# SCO6019, Uncharacterized protein, Streptomyces coelicolor

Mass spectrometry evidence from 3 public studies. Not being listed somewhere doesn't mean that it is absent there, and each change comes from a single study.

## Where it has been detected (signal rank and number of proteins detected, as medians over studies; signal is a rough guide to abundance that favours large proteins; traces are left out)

cultured cells [rank 1000 of 1800 (2 studies, 770 to 1300)]

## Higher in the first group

strain 2H1A vs wild type [Streptomyces coelicolor colonies grown on SFM agar]: quantified only in 2H1A (n=3)
strain 2H1I vs wild type [Streptomyces coelicolor colonies grown on SFM agar]: quantified only in 2H1I (n=3)
strain 8H1B vs wild type [Streptomyces coelicolor colonies grown on SFM agar]: quantified only in 8H1B (n=3)
strain 9H1A vs wild type [Streptomyces coelicolor colonies grown on SFM agar]: quantified only in 9H1A (n=3)
strain 9H1B vs wild type [Streptomyces coelicolor colonies grown on SFM agar]: quantified only in 9H1B (n=3)
atrA overexpression vs empty vector, both in scbA deletion strain, 27 h [Streptomyces coelicolor A3(2) scbA deletion strains grown on solid 79NG medium]: 2.3-fold (n=3)